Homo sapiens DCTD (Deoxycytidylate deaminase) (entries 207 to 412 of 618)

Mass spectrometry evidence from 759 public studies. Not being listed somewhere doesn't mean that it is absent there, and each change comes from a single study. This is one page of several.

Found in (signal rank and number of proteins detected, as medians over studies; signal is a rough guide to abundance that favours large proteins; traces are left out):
* anus  no. 1600 of 2600 (1 study)
* lung endothelial cells  no. 3000 of 8500 (1 study)
* glioblastoma cells  no. 2800 of 7200 (3 studies, 2100 to 3900)
* THP-1 cells  no. 2500 of 6000 (11 studies, middle half 2100 to 2800)
* OCI-AML3 cells  no. 2100 of 4300 (3 studies, 1700 to 2800)
* HEL92.1.7 cells  no. 2500 of 5800 (1 study)
* SK-N-SH cells (Homo sapiens with West Nile virus)  no. 1900 of 3200 (1 study)
* hepatocytes  no. 2200 of 4500 (1 study)
* SK-OV-3 cells  no. 2200 of 4400 (2 studies, 1900 to 2500)
* HepG2 cells  no. 2700 of 7000 (16 studies, middle half 2000 to 3500)
* pancreatic islets  no. 2700 of 6900 (1 study)
* blastocyst  no. 2500 of 5800 (1 study)
* A431 cells  no. 2900 of 7900 (3 studies, 2600 to 4900)
* SQ20B cells  no. 1900 of 3200 (1 study)
* luminal progenitor cells  no. 2500 of 5800 (1 study)
* HFF-1 cells (Homo sapiens with Human betaherpesvirus 5)  no. 2400 of 5100 (1 study)
* C-28/I2 cells  no. 2000 of 3800 (1 study)
* jejunal enteroids  no. 2700 of 6700 (1 study)
* LS1034 cells  no. 2900 of 7900 (1 study)
* H4 cells  no. 2400 of 5100 (1 study)
* A549 cells (Homo sapiens with Influenza A virus)  no. 2500 of 5600 (3 studies, 2200 to 3400)
* DKFZ-BT40 cells  no. 2500 of 5600 (1 study)
* HCCLM3 cells  no. 2600 of 5800 (1 study)
* JSQ-3 cells  no. 1900 of 3300 (1 study)
* pancreatic tumor  no. 3000 of 8200 (2 studies, 2800 to 3300)
* granulosa cells  no. 2300 of 4600 (3 studies, 1400 to 2800)
* hepatic stellate cells  no. 2700 of 6400 (1 study)
* melanoma  no. 2900 of 7400 (2 studies, 1100 to 4600)
* low-grade serous ovarian carcinoma cell lines  no. 2500 of 5500 (1 study)
* liver sinusoidal endothelial cells  no. 2800 of 6800 (1 study)
* exocrine pancreas  no. 2600 of 5800 (2 studies, 2500 to 2600)
* MelJuSo cells  no. 2400 of 5000 (2 studies, 2400 to 2500)
* KGN cells  no. 2200 of 4100 (3 studies, 2100 to 2400)
* LS180 cells  no. 3500 of 11000 (1 study)
* A549 cells  no. 2700 of 6400 (20 studies, middle half 2500 to 3300)
* coronary artery smooth muscle cells  no. 2000 of 3600 (2 studies, 1900 to 2200)
* HFFF-TERT fibroblasts  no. 2800 of 6900 (2 studies, 1700 to 4000)
* MM.1S cells  no. 2600 of 5600 (8 studies, middle half 2300 to 3100)
* breast  no. 2900 of 7300 (1 study)
* lung adenocarcinoma cells  no. 2900 of 7100 (2 studies, 2500 to 3300)
* brown adipocytes  no. 1900 of 3100 (1 study)
* pancreatic duct-like organoids  no. 2500 of 5200 (2 studies, 2200 to 2700)
* HT-29 cells  no. 3100 of 8300 (4 studies, 2200 to 3900)
* blood outgrowth endothelial cells  no. 3100 of 8300 (1 study)
* ovarian tumor  no. 2900 of 7300 (3 studies, 2800 to 3900)
* kidney cortex  no. 2700 of 6200 (1 study)
* colorectal tumor  no. 2700 of 6100 (3 studies, 1900 to 3300)
* H1792 cells  no. 1800 of 2900 (1 study)
* pancreas  no. 2700 of 6300 (2 studies, 2200 to 3300)
* PNT1A cells  no. 2500 of 5300 (1 study)
* SW1463 cells  no. 3200 of 8600 (1 study)
* SK-N-SH cells (Homo sapiens with Japanese encephalitis virus)  no. 2000 of 3200 (1 study)
* iPSC-derived cardiomyocyte differentiation culture  no. 2300 of 4400 (1 study)
* skeletal muscle myotubes  no. 2000 of 3400 (2 studies, 1800 to 2200)
* HL-60 cells  no. 2600 of 5500 (4 studies, 1600 to 3500)
* Merkel cell carcinoma xenograft tumor (Homo sapiens with Mus musculus)  no. 3600 of 11000 (1 study)
* retinal pigment epithelium  no. 2900 of 7100 (1 study)
* skin-derived mast cells  no. 2200 of 4100 (1 study)
* cholangiocytes  no. 3000 of 7500 (1 study)
* THP-1 cells (Homo sapiens with Mycobacterium marinum)  no. 1900 of 3100 (1 study)
* MD55A3 cells  no. 3100 of 7700 (1 study)
* MO3.13 cells  no. 2000 of 3200 (1 study)
* A549-hACE2 cells (Homo sapiens with Severe acute respiratory syndrome coronavirus 2)  no. 2900 of 6700 (1 study)
* SCC61 cells  no. 2000 of 3300 (1 study)
* SET-2 cells  no. 2700 of 5900 (1 study)
* SNU-C5 cells (Homo sapiens with Escherichia coli)  no. 3300 of 9100 (1 study)
* PL-21 cells  no. 2700 of 5700 (1 study)
* HPB-ALL cells  no. 2000 of 3200 (1 study)
* skin  no. 2500 of 5000 (4 studies, 1700 to 3500)
* NCI-H1975 cells  no. 3100 of 7900 (1 study)
* intestinal epithelial cell monolayers  no. 2600 of 5500 (1 study)
* HFFF-TERT fibroblasts (Homo sapiens with Vaccinia virus)  no. 2900 of 6900 (2 studies, 1800 to 4100)
* K562 cells  no. 2700 of 6000 (22 studies, middle half 2400 to 3100)
* prostate cancer cells  no. 3200 of 8400 (2 studies, 2900 to 3500)
* HEK293T cells  no. 3000 of 7100 (16 studies, middle half 2200 to 3500)
* UM-UC-3 cells  no. 2500 of 5200 (1 study)
* THP-1 cells (Homo sapiens with Semliki Forest virus)  no. 2500 of 4900 (1 study)
* A549 cells (Homo sapiens with Severe acute respiratory syndrome coronavirus 2)  no. 2400 of 4500 (3 studies, 2200 to 2800)
* induced pluripotent stem cells  no. 3200 of 7800 (12 studies, middle half 2300 to 3900)
* OVCAR-8 cells  no. 2900 of 6300 (2 studies, 2000 to 3700)
* HSB-2 cells  no. 2100 of 3300 (1 study)
* A549-hACE2 cells  no. 2900 of 6700 (1 study)
* aortic endothelial cells  no. 3300 of 8600 (1 study)
* MIA PaCa-2 cells  no. 2800 of 6100 (7 studies, 2400 to 3300)
* cerebral organoids  no. 2900 of 6500 (6 studies, 2100 to 4900)
* white matter  no. 2200 of 3600 (1 study)
* neural progenitor cells  no. 3100 of 7300 (3 studies, 2000 to 3300)
* LP-1 cells  no. 3300 of 8100 (1 study)
* SNU-C5 cells  no. 3200 of 8000 (1 study)
* SK-N-SH cells  no. 2100 of 3300 (1 study)
* lung microvascular endothelial cells  no. 2500 of 4600 (1 study)
* MOLM-13 cells  no. 2800 of 5800 (3 studies, 2000 to 3500)
* MEL202 R625G-DEG cells  no. 3200 of 7900 (1 study)
* Ramos cells  no. 3000 of 6600 (3 studies, 2000 to 3500)
* WPMY-1 cells  no. 2000 of 3100 (1 study)
* midbrain organoids  no. 2900 of 6300 (1 study)
* bone marrow mesenchymal stromal cells  no. 2600 of 4800 (2 studies, 2500 to 2600)
* cardiac endothelial cells  no. 3400 of 8400 (1 study)
* HMC3 cells  no. 3300 of 8100 (2 studies, 3000 to 3600)
* HPNE cells  no. 2600 of 4900 (1 study)
* A549 cells (Homo sapiens with Influenza B virus)  no. 2700 of 5300 (1 study)
* bronchoalveolar lavage fluid  no. 2500 of 4600 (1 study)
* colon goblet cells  no. 3000 of 6800 (1 study)
* SK-MEL-2 cells  no. 3000 of 6600 (1 study)
* SH-SY5Y cells  no. 3300 of 8000 (8 studies, middle half 2900 to 3500)
* peripheral blood mononuclear cells  no. 3000 of 6500 (2 studies, 1600 to 4300)
* T-ALL cells  no. 3200 of 7500 (1 study)
* endothelial cells  no. 2500 of 4300 (1 study)
* primary hepatocytes  no. 2800 of 5400 (2 studies, 2400 to 3100)
* U251 cells  no. 3100 of 6600 (2 studies, 2400 to 3700)
* EOL-1 cells  no. 2900 of 5900 (1 study)
* Caco-2 cells (Homo sapiens with Severe acute respiratory syndrome coronavirus 2)  no. 2600 of 4900 (3 studies, 2400 to 3700)
* UPMM2 cells  no. 2100 of 3000 (1 study)
* CCRF-CEM cells  no. 2300 of 3600 (1 study)
* 143B cells  no. 2600 of 4500 (1 study)
* HAP1 cells  no. 3200 of 7100 (11 studies, middle half 2900 to 3800)
* AMO-1 cells  no. 2400 of 3900 (2 studies, 1700 to 3000)
* HFFF2 cells (Homo sapiens with Human betaherpesvirus 5)  no. 3100 of 6800 (1 study)
* induced hepatocytes  no. 2900 of 5900 (1 study)
* monocyte-derived macrophages  no. 2900 of 5800 (4 studies, 2400 to 3400)
* internal thoracic artery endothelial cells  no. 2100 of 3000 (1 study)
* HaCaT cells (Homo sapiens with Human alphaherpesvirus 1)  no. 2900 of 5800 (1 study)
* GP2d cells  no. 3000 of 6200 (1 study)
* HCT116 cells  no. 3000 of 6000 (23 studies, middle half 2700 to 3600)
* glioma stem cells  no. 3500 of 8500 (2 studies, 2900 to 4200)
* induced regulatory T cells  no. 2300 of 3500 (1 study)
* H1299 cells  no. 3300 of 7300 (3 studies, 1800 to 4000)
* VCaP cells  no. 3100 of 6300 (2 studies, 2400 to 3700)
* kidney tubulointerstitium  no. 3200 of 6800 (1 study)
* ME-1 cells  no. 3000 of 5800 (1 study)
* LNCaP AI cells  no. 3200 of 6700 (1 study)
* A431/CCKBR cells  no. 2300 of 3500 (1 study)
* brain microvascular endothelial cells  no. 2900 of 5300 (3 studies, 2400 to 3400)
* BE(2)-C cells  no. 3400 of 7400 (1 study)
* liver metastasis  no. 3300 of 7000 (1 study)
* NCI-H2030 cells  no. 2900 of 5600 (2 studies, 1700 to 4200)
* fibroblasts (Homo sapiens with Murine respirovirus)  no. 3400 of 7300 (1 study)
* iPSC-derived dopaminergic neurons  no. 3700 of 8800 (1 study)
* MOLT-16 cells  no. 2300 of 3400 (1 study)
* iPSC-derived podocytes  no. 2300 of 3400 (1 study)
* SKM-1 cells  no. 3100 of 6000 (1 study)
* BeWo b30 cells  no. 2300 of 3400 (1 study)
* T-REx-293 cells  no. 3700 of 8900 (1 study)
* aortic valve  no. 2400 of 3800 (1 study)
* PC-3 cells  no. 3400 of 7500 (5 studies, 1400 to 5200)
* KMS-34 cells  no. 2700 of 4700 (1 study)
* HaCaT cells  no. 3600 of 8400 (3 studies, 2900 to 4200)
* Huh7 cells  no. 3600 of 8200 (5 studies, 1900 to 6300)
* OKF6/TERT1 cells  no. 2600 of 4100 (1 study)
* HPAF-II cells  no. 2500 of 3800 (2 studies, 1700 to 3200)
* vertebra  no. 3000 of 5700 (1 study)
* dermal microvascular endothelial cells  no. 3300 of 6700 (2 studies, 2900 to 3700)
* CD34+ bone marrow cells  no. 2600 of 4100 (1 study)
* bone marrow plasma cells  no. 2800 of 4900 (2 studies, 1900 to 3800)
* transplanted colon organoids  no. 2800 of 4700 (1 study)
* HEK293 cells  no. 3400 of 7200 (24 studies, middle half 2700 to 4000)
* cervical squamous cell carcinoma cells  no. 3200 of 6300 (1 study)
* ChiPS4 cells  no. 2500 of 3900 (1 study)
* U937 cells  no. 3200 of 6100 (4 studies, 2900 to 3900)
* ML-2 cells  no. 3100 of 5800 (1 study)
* SCaBER cells  no. 3000 of 5400 (1 study)
* bone marrow stromal stem cells  no. 2500 of 3700 (1 study)
* medulloblastoma  no. 3600 of 7700 (2 studies, 2700 to 4500)
* HEK293 Flp-In cells  no. 3800 of 8400 (1 study)
* urothelial tumor cells  no. 2500 of 3700 (1 study)
* thyroid gland  no. 2600 of 4100 (2 studies, 2600 to 2700)
* T cells  no. 2800 of 4800 (4 studies, 1900 to 3400)
* thoracic aorta  no. 3400 of 6800 (1 study)
* exocrine pancreas parenchyma  no. 3200 of 5900 (1 study)
* colon mucosa  no. 2900 of 4900 (1 study)
* endometrium  no. 2600 of 4000 (1 study)
* H9 embryonic stem cells  no. 2800 of 4600 (1 study)
* liver  no. 3000 of 5000 (10 studies, middle half 2800 to 3100)
* Flp-In 293 cells  no. 3700 of 7700 (1 study)
* LM2 cells  no. 3600 of 7400 (1 study)
* SKOV3-IP1 cells  no. 3300 of 6300 (1 study)
* MUTZ-3 cells  no. 2700 of 4200 (1 study)
* myocardium  no. 3300 of 6000 (1 study)
* differentiated neural progenitor cells  no. 3300 of 5900 (1 study)
* soleus muscle  no. 3200 of 5800 (1 study)
* skin tumor  no. 3400 of 6500 (1 study)
* A375R cells  no. 3200 of 5600 (1 study)
* Flp-In T-REx 293 cells  no. 3900 of 8300 (1 study)
* microglia  no. 3600 of 7200 (1 study)
* MOLT-4 cells  no. 3200 of 5600 (2 studies, 3100 to 3300)
* kidney tubular epithelial cells  no. 4100 of 9200 (1 study)
* RS4;11 cells  no. 3300 of 5800 (1 study)
* Caco-2 cells  no. 3100 of 5200 (5 studies, 2500 to 4300)
* patient-derived tumoroids  no. 3500 of 6600 (1 study)
* stem cell-derived cardiomyocyte aggregates  no. 2700 of 4000 (1 study)
* tumor pericytes  no. 3200 of 5600 (1 study)
* DU145 cells  no. 3400 of 6200 (2 studies)
* 22Rv1 cells  no. 3300 of 6000 (3 studies, 2300 to 3800)
* iPSC-derived retinal pigment epithelium  no. 3800 of 7600 (1 study)
* Calu-3 cells  no. 3800 of 7400 (2 studies)
* pancreatic stroma  no. 3200 of 5300 (1 study)
* SiHa cells (Homo sapiens with Human papillomavirus type 16)  no. 2700 of 3900 (1 study)
* MCF-7 cells  no. 3700 of 7000 (14 studies, middle half 3100 to 4100)
* KM12L4a cells  no. 3300 of 5600 (1 study)
* gastric cancer cell lines  no. 3800 of 7500 (1 study)
* iPSC-derived cardiac cells  no. 3600 of 6800 (1 study)
* T47D cells  no. 3300 of 5700 (4 studies, 3000 to 3900)
* NT2-D1 cells  no. 3100 of 5000 (1 study)
* LNCaP cells  no. 3500 of 6400 (4 studies, 1600 to 4100)
* colon  no. 3400 of 5800 (2 studies, 3200 to 3500)
* Calu-3 cells (Homo sapiens with Severe acute respiratory syndrome coronavirus 2)  no. 3800 of 7400 (4 studies, 1800 to 4200)